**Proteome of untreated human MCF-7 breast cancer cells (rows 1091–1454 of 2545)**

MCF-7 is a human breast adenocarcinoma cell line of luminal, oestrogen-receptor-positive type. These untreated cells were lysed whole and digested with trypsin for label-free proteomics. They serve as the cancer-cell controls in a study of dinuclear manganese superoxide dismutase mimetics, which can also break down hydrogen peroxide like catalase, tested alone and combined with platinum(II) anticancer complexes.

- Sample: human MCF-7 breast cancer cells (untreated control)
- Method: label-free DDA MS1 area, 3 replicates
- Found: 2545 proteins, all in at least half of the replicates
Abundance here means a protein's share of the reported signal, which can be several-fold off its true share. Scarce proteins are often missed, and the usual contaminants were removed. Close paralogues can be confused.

rank,gene,share (ppm)
1091,TRMT10C,110
1092,DDX24,110
1093,PGLS,110
1094,RRBP1,110
1095,UGP2,110
1096,NDUFB1,110
1097,MRPS9,110
1098,EPS8,110
1099,NDUFB8,110
1100,ACAD9,110
1101,GATD3B,110
1102,SF3A2,110
1103,COPS8,110
1104,SEC63,110
1105,EDF1,110
1106,ATP1A2,110
1107,ACADVL,110
1108,NDUFB7,110
1109,IMP3,110
1110,HMGN1,110
1111,CORO1B,110
1112,LCP1,110
1113,ATP6V0D1,110
1114,UBAP2L,110
1115,PTPA,110
1116,SAFB,110
1117,MRPL53,110
1118,CSE1L,110
1119,SRRT,110
1120,ACTR1A,110
1121,TFG,110
1122,SNRPB2,110
1123,SRSF5,110
1124,KRR1,110
1125,ATOX1,110
1126,NME2,110
1127,DAZAP1,100
1128,TMPO,100
1129,STUB1,100
1130,NUP93,100
1131,EPHX1,100
1132,TCEA1,100
1133,PKP3,100
1134,SCAMP1,100
1135,MYH9,100
1136,DYNLRB1,100
1137,CYB5R1,100
1138,ACOT1,100
1139,MAT2A,100
1140,MYOF,100
1141,GALNT2,100
1142,TUBB6,100
1143,NAP1L4,100
1144,GPD1L,100
1145,SF3B6,100
1146,NUDC,100
1147,CD276,100
1148,SARS1,100
1149,ECI1,100
1150,NUP54,100
1151,ACOT8,100
1152,MARS1,100
1153,FBLL1,100
1154,NDUFAF2,100
1155,RALA,100
1156,UNC45A,100
1157,STT3B,100
1158,RRP15,100
1159,CCDC6,100
1160,WRNIP1,100
1161,NOL6,100
1162,HSPA13,100
1163,DHRS4,100
1164,CETN2,100
1165,DAP3,100
1166,GPRC5A,100
1167,SAE1,100
1168,PSMD9,100
1169,ENSA,100
1170,ASPH,99
1171,MYBBP1A,99
1172,PSMB3,99
1173,RAD21,99
1174,ERO1A,99
1175,RHOT2,99
1176,TST,98
1177,PYGB,98
1178,CLIC4,98
1179,PC,97
1180,RHEB,97
1181,EDC4,97
1182,TPBG,97
1183,CIRBP,97
1184,TATDN1,97
1185,PCYOX1,97
1186,HTATIP2,97
1187,PRMT1,97
1188,BMS1,97
1189,PSMD12,96
1190,RTCB,96
1191,NUDT5,96
1192,NAPA,96
1193,HAX1,96
1194,CD47,96
1195,DCAF13,96
1196,LAMTOR3,96
1197,NDRG1,96
1198,UTP15,96
1199,CKMT1A,96
1200,VARS1,96
1201,LAP3,95
1202,ALDH6A1,95
1203,PSMB7,95
1204,RAE1,95
1205,MPST,95
1206,PLCG1,95
1207,LAMTOR5,95
1208,NFS1,95
1209,UGGT1,95
1210,THRAP3,95
1211,FAM3C,95
1212,TIAL1,95
1213,GCN1,94
1214,MTHFD1L,94
1215,CDH1,94
1216,TOMM34,93
1217,SMC3,93
1218,XPO1,93
1219,TBL3,93
1220,ACTL6A,93
1221,EIF3D,93
1222,USP14,93
1223,GYG1,93
1224,CARS2,93
1225,PNP,93
1226,MYLK2,93
1227,COA3,93
1228,ERMP1,92
1229,SORD,92
1230,CEBPZ,92
1231,LETM1,91
1232,IDH3A,91
1233,S100A14,91
1234,ACSL1,91
1235,TPD52,91
1236,CNBP,91
1237,ACAT1,91
1238,TUBB8,91
1239,ADSS2,91
1240,RANBP2,91
1241,DNASE2,91
1242,AHNAK2,90
1243,CC2D1A,90
1244,PFN2,90
1245,SRP68,89
1246,SLC25A4,89
1247,PPA2,89
1248,FARSB,89
1249,LSM3,89
1250,PDHB,89
1251,PTGR1,89
1252,ERLIN2,89
1253,MRPL43,89
1254,PFAS,89
1255,UBXN1,89
1256,DIAPH1,88
1257,ATP13A1,88
1258,CDK1,88
1259,PPP5C,88
1260,RBM22,88
1261,TMOD3,88
1262,MYO1C,88
1263,ROMO1,88
1264,PACSIN2,88
1265,UBE2V1,87
1266,GNG5,87
1267,ALDH7A1,87
1268,AP1B1,87
1269,DDX54,87
1270,GNG10,87
1271,THOC1,87
1272,PSMD13,87
1273,CAPNS1,87
1274,VPS35,87
1275,NUP62,86
1276,NCLN,86
1277,AAAS,86
1278,YBX3,86
1279,PITPNB,86
1280,BAZ1B,86
1281,XPO7,86
1282,CRKL,86
1283,LARS1,86
1284,LONP1,85
1285,PPL,85
1286,COLGALT1,85
1287,ISG15,85
1288,PDHA1,85
1289,AKR1B1,85
1290,P4HA2,85
1291,S100A2,85
1292,ABCF1,85
1293,MANF,85
1294,CLPX,85
1295,AGA,84
1296,LAS1L,84
1297,IKBIP,84
1298,PREB,84
1299,MTX2,84
1300,LSM2,84
1301,NDUFS4,84
1302,SCAMP2,84
1303,MAP4,84
1304,TP53I3,84
1305,RMND1,83
1306,NCSTN,83
1307,SLC35B2,83
1308,DDX1,83
1309,PSMB2,83
1310,GGCT,83
1311,NUP37,83
1312,DBN1,83
1313,PPID,82
1314,SACM1L,82
1315,TM9SF1,82
1316,EMG1,82
1317,NOC3L,82
1318,S100A6,82
1319,YWHAH,82
1320,VANGL1,82
1321,PPP1R7,82
1322,MTDH,81
1323,TOP2B,81
1324,FARSA,81
1325,GBA1,81
1326,PSME3,81
1327,PCYT1A,81
1328,NDUFC2,81
1329,ATP6V1A,81
1330,NME2P1,81
1331,PFDN6,81
1332,ARF4,81
1333,AIP,81
1334,NOP10,81
1335,ZYX,81
1336,FKBP2,80
1337,GPT2,80
1338,CBR3,80
1339,DDX46,80
1340,IARS1,80
1341,GNAS,80
1342,CCDC124,80
1343,NIF3L1,79
1344,UTRN,79
1345,PSAT1,79
1346,EIF5B,79
1347,ARPC1B,79
1348,MRPL49,79
1349,CHTOP,79
1350,RTN3,79
1351,CLPP,79
1352,SEPTIN11,79
1353,ATP5IF1,79
1354,TCOF1,78
1355,ARFGAP2,78
1356,RHOC,78
1357,CMAS,78
1358,PNPO,78
1359,EIF3F,78
1360,NUP107,78
1361,ARL8B,78
1362,SLC25A15,78
1363,SUMO1,78
1364,C11orf98,78
1365,IPO5,77
1366,TMX2,77
1367,DLAT,77
1368,STRAP,77
1369,SERPINB6,76
1370,WDR5,76
1371,PCBD1,76
1372,GFPT1,76
1373,WDR75,76
1374,KYNU,76
1375,SDF2L1,76
1376,CORO1C,76
1377,ARL3,76
1378,MTA2,76
1379,APEH,76
1380,DYNLL2,76
1381,COX17,76
1382,SEH1L,75
1383,PRKCI,75
1384,NOP16,75
1385,PALM2AKAP2,75
1386,PDLIM1,75
1387,MEAK7,75
1388,DAD1,75
1389,MRPL11,75
1390,HK2,75
1391,IDH1,74
1392,ARMC6,74
1393,CMPK1,74
1394,TACO1,73
1395,NUCKS1,73
1396,UMPS,73
1397,NDUFS7,73
1398,CAPZA2,73
1399,ASPSCR1,73
1400,BLVRA,73
1401,PSMD10,73
1402,COTL1,73
1403,NPTN,73
1404,WDR77,73
1405,BZW1,73
1406,NUP35,73
1407,LDHB,72
1408,PAWR,72
1409,STK24,72
1410,SNX5,72
1411,HINT2,72
1412,GFUS,72
1413,GSR,72
1414,PDS5A,72
1415,ARPC2,72
1416,HEBP2,72
1417,GCSH,72
1418,GSPT1,72
1419,LTA4H,72
1420,KIF5B,72
1421,GLB1,72
1422,ANP32E,72
1423,NUP205,71
1424,TIMM8A,71
1425,SNX3,71
1426,GMFB,71
1427,CPT2,71
1428,PFDN5,71
1429,DNPEP,71
1430,IARS2,71
1431,NUP133,71
1432,PBXIP1,71
1433,GSS,71
1434,CTSA,71
1435,ZC3HAV1,71
1436,MUC1,71
1437,MYH14,70
1438,CDC42BPB,70
1439,SUN2,70
1440,ASAH1,70
1441,RBM3,70
1442,DTYMK,70
1443,ISOC2,70
1444,DNAJC11,70
1445,BAG5,70
1446,MRPS28,69
1447,ARCN1,69
1448,DCTN1,69
1449,ELAC2,69
1450,RAD50,69
1451,HSPA4L,69
1452,CHMP4B,69
1453,NUP160,69
1454,RPA2,69